Homo sapiens Protein MIS12 homolog (MIS12) [Q9H081]

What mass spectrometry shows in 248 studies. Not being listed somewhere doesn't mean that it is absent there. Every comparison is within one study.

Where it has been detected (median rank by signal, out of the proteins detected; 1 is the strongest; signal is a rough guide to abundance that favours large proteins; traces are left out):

OV81.2 cells — rank 1500 of 7200 (1 study)
OV231 cells — rank 1600 of 7200 (1 study)
HEK293T cells (Homo sapiens with Severe acute respiratory syndrome coronavirus 2) — rank 1400 of 5200 (1 study)
CD4+ CAR-T cells — rank 1600 of 5100 (1 study)
mobilized peripheral blood CD34+ cells — rank 2400 of 8300 (1 study)
HL-60 cells — rank 1800 of 4500 (2 studies, 400 to 3300)
leukemic stem/progenitor cells — rank 2400 of 7800 (1 study)
CD4+ T cells — rank 2900 of 7700 (2 studies, 2700 to 3000)
PEO1 cells — rank 2700 of 6300 (1 study)
pancreatic duct-like organoids — rank 2200 of 3900 (1 study)
KM12 cells — rank 2900 of 6700 (1 study)
mammary xenograft tumor (Homo sapiens with Mus musculus) — rank 3300 of 8100 (1 study)
IMR-90 cells — rank 3200 of 7500 (1 study)
HEK293 Flp-In cells — rank 3400 of 8400 (1 study)
lymphoma cell lines — rank 3600 of 9100 (1 study)
Jurkat cells — rank 3100 of 6700 (10 studies, middle half 2700 to 4000)
KCNR cells — rank 3600 of 8700 (1 study)
MAST109 cells — rank 3600 of 8700 (1 study)
Mast97 cells — rank 3600 of 8700 (1 study)
breast tumor — rank 2700 of 4900 (1 study)
AML cells — rank 3100 of 6300 (2 studies, 2700 to 3600)
pancreatic cancer cell lines — rank 2300 of 3500 (1 study)
cancer cell lines — rank 3200 of 6600 (1 study)
DLD-1 cells — rank 3800 of 8900 (3 studies, 1500 to 5000)
BeWo b30 cells — rank 2300 of 3400 (1 study)
H441 cells — rank 3600 of 7700 (2 studies, 3400 to 3700)
SNU-C5 cells (Homo sapiens with Escherichia coli) — rank 3900 of 9100 (1 study)
double-positive cells — rank 3100 of 5800 (1 study)
T-ALL cells — rank 3600 of 7500 (1 study)
MEL202 R625G-DEG cells — rank 3700 of 7900 (1 study)
NB1 cells — rank 3800 of 8300 (2 studies, 3500 to 4200)
differentiated neural progenitor cells — rank 3200 of 5900 (1 study)
blastocyst — rank 3200 of 5800 (1 study)
DU145 cells — rank 3300 of 6200 (2 studies, 3000 to 3700)
NCI-H660 cells — rank 4100 of 9500 (1 study)
WaGa cells (Homo sapiens with Merkel cell polyomavirus) — rank 2700 of 4000 (1 study)
A375 cells — rank 3500 of 6800 (5 studies, 3500 to 5800)
TEX cells — rank 3500 of 6800 (1 study)
A375R cells — rank 3200 of 5600 (1 study)
SW620 cells — rank 3200 of 5700 (2 studies, 1300 to 5200)
SNU-C5 cells — rank 3800 of 8000 (1 study)
neurons — rank 3300 of 5800 (1 study)
Flp-In 293 cells — rank 3800 of 7700 (1 study)
MOLT-4 cells — rank 3400 of 6100 (1 study)
EA.hy926 cells — rank 3900 of 7900 (2 studies, 3300 to 4400)
LM2 cells — rank 3800 of 7400 (1 study)
HEK293T cells — rank 3900 of 7600 (13 studies, middle half 3400 to 4100)
Kasumi-1 cells — rank 3000 of 4500 (1 study)
22Rv1 cells — rank 3500 of 6100 (2 studies, 3000 to 4100)
LP-1 cells — rank 4100 of 8100 (1 study)
KYSE-270 cells — rank 4100 of 8300 (1 study)
neural stem cells — rank 4200 of 8400 (2 studies, 3000 to 5400)
OVCAR-3 cells — rank 4300 of 8700 (2 studies, 1700 to 6800)
neutrophils — rank 3300 of 5000 (1 study)
COR-L24 cells — rank 4200 of 8500 (1 study)
BT-20 cells — rank 4100 of 8100 (1 study)
HAP1 cells — rank 3900 of 7200 (7 studies, 3000 to 4900)
induced pluripotent stem cells — rank 4100 of 7900 (3 studies, 3200 to 4700)
MDA-MB-231 cells — rank 4300 of 8500 (6 studies, 3600 to 4900)
Flp-In T-REx 293 cells — rank 4300 of 8300 (1 study)
cultured breast cell line — rank 3900 of 6900 (1 study)
MM.1S cells — rank 3900 of 6900 (4 studies, 2300 to 4200)
A549-ACE2 cells — rank 3700 of 6000 (2 studies, 3600 to 3700)
HCT116 cells — rank 4300 of 8300 (7 studies, 2800 to 5800)
embryoid bodies — rank 4000 of 7200 (1 study)
Ishikawa cells — rank 3900 of 6800 (1 study)
dermal microvascular endothelial cells — rank 3900 of 6700 (2 studies, 3700 to 4200)
SK-MEL-28 cells — rank 5000 of 11000 (1 study)
ovarian clear cell carcinoma cells — rank 3800 of 6100 (1 study)
prostate cancer cells — rank 4400 of 8400 (2 studies, 4300 to 4500)
A549 cells — rank 4400 of 8100 (7 studies, 3900 to 5600)
MCF7 and T47D cells — rank 4200 of 7400 (1 study)
colon cancer cells — rank 3800 of 6100 (1 study)
1BR3-hTERT cells — rank 4200 of 7400 (1 study)
Panc-1 cells — rank 4500 of 8400 (3 studies, 3600 to 4800)
NALM-6 cells — rank 4400 of 8100 (1 study)
K562 cells — rank 4100 of 6900 (10 studies, middle half 3400 to 4400)
neural progenitor cells — rank 4200 of 7300 (3 studies, 2800 to 4700)
A549-ACE2 cells (Homo sapiens with Severe acute respiratory syndrome coronavirus 2) — rank 3800 of 6000 (2 studies, 3700 to 3900)
KM12L4a cells — rank 3700 of 5600 (1 study)
OECM-1 cells — rank 4000 of 6700 (1 study)
LNCaP AI cells — rank 4000 of 6700 (1 study)
D283 Med cells — rank 4800 of 9600 (1 study)
OPM-2 cells — rank 4500 of 8100 (1 study)
LNCaP cells — rank 4300 of 7600 (2 studies, 3600 to 5100)
A549-ACE2 cells (Homo sapiens with Severe acute respiratory syndrome-related coronavirus) — rank 3800 of 5700 (1 study)
AsPC-1 cells — rank 4100 of 6700 (1 study)
PNT1A cells — rank 3600 of 5300 (1 study)
RKO cells — rank 4300 of 7200 (2 studies, 4100 to 4400)
iPSC-derived neuronal cells — rank 4400 of 7600 (1 study)
SH-SY5Y cells — rank 4500 of 8000 (10 studies, middle half 3700 to 4800)
U937 cells — rank 4300 of 7300 (1 study)
synovial membrane — rank 4200 of 7000 (1 study)
CD8+ CAR-T cells — rank 4000 of 6400 (1 study)
GAMG cells — rank 4400 of 7400 (1 study)
MV4-11 cells — rank 4700 of 8400 (2 studies, 3900 to 5400)
MDA-MB-468 cells — rank 5300 of 11000 (1 study)
A-498 cells — rank 4400 of 7400 (1 study)
U2OS cells — rank 4500 of 7800 (6 studies, 3000 to 5200)
RS4;11 cells — rank 3900 of 5800 (1 study)
HEK293 cells — rank 4400 of 7200 (19 studies, middle half 3900 to 4500)
HepG2 cells — rank 4700 of 8400 (4 studies, 4100 to 5600)
cerebral organoids — rank 4400 of 7200 (2 studies, 3600 to 5200)
iPSC-derived cardiomyocytes — rank 5400 of 11000 (1 study)
peripheral blood mononuclear cells — rank 4100 of 6300 (2 studies, 3900 to 4300)
N/TERT-1 keratinocytes — rank 4300 of 6900 (1 study)
K029A cells — rank 4200 of 6600 (1 study)
PC-3 cells — rank 4500 of 7600 (3 studies, 4300 to 5500)
HaCaT cells — rank 4900 of 9000 (2 studies, 4100 to 5800)
osteosarcoma cells — rank 4400 of 7100 (1 study)
cervical squamous cell carcinoma cells — rank 4200 of 6300 (1 study)
glioma stem cells — rank 4800 of 8500 (2 studies, 4700 to 5000)
placenta barrier model — rank 4500 of 7200 (1 study)
embryonic stem cells — rank 5100 of 9000 (3 studies, 3600 to 6400)
OCI-AML3 cells — rank 4100 of 6000 (1 study)
MEG-01 cells — rank 4600 of 7400 (1 study)
GP2d cells — rank 4400 of 6700 (1 study)
melanoma — rank 4600 of 7300 (1 study)
1321N1 cells — rank 5600 of 11000 (1 study)
T-REx-293 cells — rank 5100 of 8900 (1 study)
OCI-Ly1 cells — rank 4800 of 7900 (1 study)
iPSC-derived midbrain progenitor cells — rank 4400 of 6700 (1 study)
giant cell tumor of bone cells — rank 4600 of 7000 (1 study)
H460 cells — rank 4400 of 6500 (1 study)
HMC3 cells — rank 4900 of 8100 (2 studies, 4200 to 5600)
MCF-7 cells — rank 4800 of 7600 (6 studies, 2600 to 5100)
patient-derived tumoroids — rank 4500 of 6600 (1 study)
SW480 cells — rank 5000 of 8200 (4 studies, 4100 to 6000)
NCI-H929 cells — rank 5100 of 8500 (1 study)
Huh7 cells — rank 4900 of 7800 (6 studies, 4200 to 6500)
SU.86.86 cells — rank 4900 of 7900 (1 study)
cancer-associated fibroblasts — rank 4400 of 6400 (1 study)
JJN-3 cells — rank 5200 of 8400 (1 study)
U-87 MG cells — rank 4900 of 7400 (1 study)
bone marrow mesenchymal stem cells — rank 4800 of 7100 (1 study)
LS1034 cells — rank 5100 of 7900 (1 study)
HT-29 cells — rank 5500 of 9100 (3 studies, 4000 to 6600)
A2780 cells — rank 4900 of 7300 (1 study)
A549 cells (Homo sapiens with Influenza A virus) — rank 5500 of 8800 (2 studies, 5300 to 5600)
WM239A cells — rank 4900 of 7100 (1 study)
EBC-1 cells — rank 4900 of 7100 (1 study)
Merkel cell carcinoma xenograft tumor (Homo sapiens with Mus musculus) — rank 6100 of 11000 (1 study)
Ewing sarcoma cells — rank 5000 of 7300 (1 study)
mesenchymal stem cells — rank 5100 of 7500 (1 study)
HMy2.C1R cells — rank 5200 of 7700 (1 study)
MD55A3 cells — rank 5200 of 7700 (1 study)
TT cells — rank 5400 of 8100 (1 study)
NCI-H2030 cells — rank 5400 of 7900 (1 study)
iPSC-derived macrophages — rank 5900 of 9100 (1 study)
HT-1080 cells — rank 5800 of 8900 (1 study)
cultured cancer cells — rank 5600 of 8300 (1 study)
LS180 cells — rank 6400 of 11000 (1 study)
PSN1 cells — rank 5900 of 8900 (1 study)
foreskin fibroblasts — rank 6000 of 9000 (1 study)
lung — rank 6400 of 9800 (2 studies, 6000 to 6900)
iPSC-derived dopaminergic neurons — rank 6100 of 8800 (1 study)

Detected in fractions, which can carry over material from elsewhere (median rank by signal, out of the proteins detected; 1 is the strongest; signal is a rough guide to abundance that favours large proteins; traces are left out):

BLaER1 cells, chromatin — rank 840 of 4800 (1 study)
HEK293F cells, nucleus — rank 1500 of 5100 (1 study)

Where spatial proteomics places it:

nucleus — U2OS cells, NCI-H1568 cells, NCI-H1975 cells, NCI-H2009 cells, Flp-In 293 cells, HEK293 cells, CFBE41o- cells

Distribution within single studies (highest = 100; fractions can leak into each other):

COR-L24 cells 100, KYSE-270 cells 83, SU.86.86 cells 49, TT cells 38
Jurkat cells 100, HEK293T cells 72, CAL-33 cells 52, SK-N-AS cells 46
fractions of neural stem cells: nucleus 100, whole 34, cytosol 25

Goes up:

embryoid bodies differentiated from human hi12 iPSCs vs human hi12 induced pluripotent stem cells | embryoid bodies vs iPSCs | 1.3-fold (n=3)
human HEK293T cells | MLN4924 (2 µM, 24 h) vs DMSO | 1.6-fold (n=3)
human HEK293T cells | chronic heat stress 39 °C for 4 days vs 37 °C, Hsp90α knockout | 1.7-fold (n=3)
human HEK293T cells | MG132 vs DMSO in cysteine-free medium | 1.7-fold (n=4)
H9 human embryonic stem cells differentiating into induced neurons by NGN2 induction | day 1 vs day 0 of neuronal differentiation | 1.6-fold (n=2)
H9 human embryonic stem cells differentiating into induced neurons by NGN2 induction | day 2 vs day 0 of neuronal differentiation | 2-fold (n=2)
H9 human embryonic stem cells differentiating into induced neurons by NGN2 induction | day 4 vs day 0 of neuronal differentiation | 1.7-fold (n=2)
H9 human embryonic stem cells differentiating into induced neurons by NGN2 induction | day 6 vs day 0 of neuronal differentiation | 1.9-fold (n=2); this study has 3 more such comparisons
human induced pluripotent stem cells 201B7 vs human dermal fibroblasts HDF1388 in culture | iPSC 201B7 vs parental dermal fibroblasts | 4.9-fold (n=3)
human K029A melanoma cells | chronic BRAF-inhibitor resistant vs parental, both DMSO-treated | 1.3-fold (n=3)
early-stage non-small cell lung cancer tumours | large cell neuroendocrine carcinoma vs adenocarcinoma | 1.4-fold (n=10)
chromatin fraction of human U2OS cells | H2O2 (20 min) vs untreated | 2-fold (n=4)
chromatin fraction of human U2OS cells | H2O2 (60 min) vs untreated | 2-fold (n=4)

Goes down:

human 1BR3-hTERT immortalized fibroblasts | 6 Gy irradiation (48 h) vs untreated, in PBRM1 knockout cells | 2.1-fold (n=2)
human A549 lung carcinoma cells | cisplatin vs dimethylformamide vehicle | 1.9-fold (n=5)
primary B cells isolated from human peripheral blood and cultured | EBV infection (2 days) vs uninfected | 1.5-fold (n=3)
primary B cells isolated from human peripheral blood and cultured | EBV infection (4 days) vs uninfected | 2-fold (n=3)
primary B cells isolated from human peripheral blood and cultured | EBV infection (7 days) vs uninfected | 2.1-fold (n=3)
primary B cells isolated from human peripheral blood and cultured | EBV infection (14 days) vs uninfected | 2.3-fold (n=3)
primary B cells isolated from human peripheral blood and cultured | EBV infection (28 days) vs uninfected | 2.2-fold (n=3)
10-week cortical organoids differentiated from human induced pluripotent stem cells vs human induced pluripotent stem cells (UCLiOO017-A-1 line) | cortical organoids (IDMA medium) vs undifferentiated iPSCs | quantified only in iPSC (n=3)
human HCC827 lung adenocarcinoma cells | gefitinib-resistant HCC827/GR vs parental HCC827 | quantified only in HCC827 parental (n=3)
human HCT-116 colon cancer cells | CB039 (24 h) vs DMSO | 1.5-fold (n=4)
human HCT116 cells | indisulam (24 h) vs DMSO | 1.9-fold (n=6)
human HEK293 cells | BI03058451 (1 µM, 24 h) vs DMSO | 1.3-fold (n=3)
human HEK293T cells | NDUFA8 knockout vs wild type | 1.7-fold (n=3)
human HepG2 hepatoma cells | acetaminophen vs DMSO vehicle | 1.7-fold (n=3)
human Huh7 hepatoma cells | MERS-CoV infection (24 h) vs mock | 1.3-fold (n=3)
NP-40-soluble fraction of human IMR90 lung fibroblasts | replicative senescent vs proliferative, both ATP-supplemented | 2-fold (n=4)
total lysate of human IMR90 lung fibroblasts | replicative senescent vs proliferative | quantified only in Proliferative (n=4)
proliferative early-passage human IMR90 lung fibroblasts | serum starvation (0.01% FBS, 1 day) vs complete medium | 2-fold (n=3)
human IMR90 lung fibroblasts | replicative senescence vs proliferative cells | quantified only in Proliferative (n=4)
human hiPSC-derived Ngn2-induced neurons vs human hiPSCs | Ngn2-induced neurons (18 days) vs hiPSCs | 5.1-fold (n=2)
human NGN3-inducible iPSC-derived neurons (NGN3m line) differentiated in culture | day 5 vs day 3 of doxycycline-induced NGN3 differentiation | quantified only in Day 3 (n=3)
human Ff-I01 iPSCs differentiated into hepatocyte-like cells in 2D culture | day 13 of differentiation vs day 0 iPSCs | 1.5-fold (n=3)
human LNCaP cells grown in charcoal-stripped serum medium | 10 nM R1881 vs ethanol vehicle | 2.3-fold (n=3)
human MDA-MB-231 breast cancer cells | palbociclib (7 days) vs DMSO, in serum-containing medium | 1.6-fold (n=2)
human MDA-MB-231 breast cancer cells | palbociclib (7 days) vs DMSO, serum-free medium for the last 24 h | 1.7-fold (n=3)
human PANC-1 pancreatic cancer cells | RMC-7977 (168 h) vs DMSO | 1.9-fold (n=3)
human pancreatic ductal adenocarcinoma cells | sotorasib (5 days) vs DMSO | 1.5-fold (n=3)
pancreatic cells differentiated in vitro from human embryonic stem cell line HUES8 | day 59 duct-like organoids vs day 13 pancreatic progenitors | 1.7-fold (n=3)
human ReNcell neural stem cells differentiated into neurons | day 3 vs day 0 of neuronal induction, 2D culture | 1.3-fold (n=2)
human ReNcell neural stem cells differentiated into neurons | day 8 vs day 0 of neuronal induction, 2D culture | 1.9-fold (n=2)
human ReNcell neural stem cells differentiated into neurons | day 18 vs day 0 of neuronal induction, 2D culture | 2.2-fold (n=2)
human ReNcell neural stem cells differentiated into neurons | day 8 vs day 0 of neuronal induction, 3D culture | 1.5-fold (n=2)
human ReNcell neural stem cells differentiated into neurons | day 18 vs day 0 of neuronal induction, 3D culture | 1.8-fold (n=2)
human SH-SY5Y neuroblastoma cells | differentiation for 10 days vs undifferentiated, wild type | 3.5-fold (n=3)
human U251 glioblastoma cells under continuous temozolomide treatment | temozolomide for 6 days vs untreated | 1.7-fold (n=5)
human U251 glioblastoma cells under continuous temozolomide treatment | temozolomide for 10 days vs untreated | 1.7-fold (n=5)
human WI-38 fibroblast cells | aging vs control | 4.3-fold

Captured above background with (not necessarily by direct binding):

RNA pull-downs from nuclear extract of human cultured cells | modified AMANZI A RNA pull-down vs sense control RNA pull-down | quantified only in AMANZI A modified (n=3)
anti-HA immunoprecipitates from human HEK293 Flp-In T-REx FAM136A knockout cells grown on glucose | HA-CCDC127 pull-down vs mock, both in FAM136A knockout cells | quantified only in HA-CCDC127 (n=4)
streptavidin pull-downs of biotinylated proteins from human HEK293T cells expressing miniTurbo fusions | NRF2 E79Q miniTurbo pull-down vs NLS-miniTurbo control | quantified only in NRF2 E79Q (n=3)
anti-BCOR and control IgG immunoprecipitates from low-passage human retinoblastoma cell lines | BCOR pull-down vs IgG control | quantified only in BCOR pulldown (n=3)

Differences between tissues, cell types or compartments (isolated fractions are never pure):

Homo sapiens | cancer-associated fibroblasts vs cancer cell lines | 2.1-fold lower (n=3)
Homo sapiens CD4+ T cells | nucleus vs cytosol, resting cells | 2.8-fold higher (n=3)
Homo sapiens | foreskin fibroblasts vs HS980 embryonic stem cells | 1.3-fold lower (n=3)
Homo sapiens HEK293F cells | nuclear fraction vs cytoplasmic fraction | quantified only in nucleus input (n=4)
human HEK293T cells expressing cleavable epitope-tagged SEC61b | microsomes vs cell lysate | 1.6-fold higher (n=3)
Homo sapiens | HepG2 cells vs PH5CH hepatocytes | 1.7-fold lower (n=3)
Homo sapiens | HLE cells vs PH5CH hepatocytes | 1.7-fold lower (n=3)
human neural stem cells | nucleus vs whole cell input | 2.6-fold higher (n=4)
human neural stem cells | nucleus vs cytosol | 3.6-fold higher (n=4)
Homo sapiens | hSYN1::dTomato+ neurons vs SOX2::EGFP+ progenitors at day 60 | 1.5-fold lower (n=3)
Homo sapiens | hSYN1::dTomato+ neurons vs SOX2::EGFP+ progenitors at day 90 | 1.6-fold lower (n=3)
Homo sapiens | hSYN1::dTomato+ neurons vs SOX2::EGFP+ progenitors at day 120 | 1.7-fold lower (n=3)
Homo sapiens | PC3 vs 22RV1 cells, both vehicle controls in full medium | 2.2-fold lower (n=2)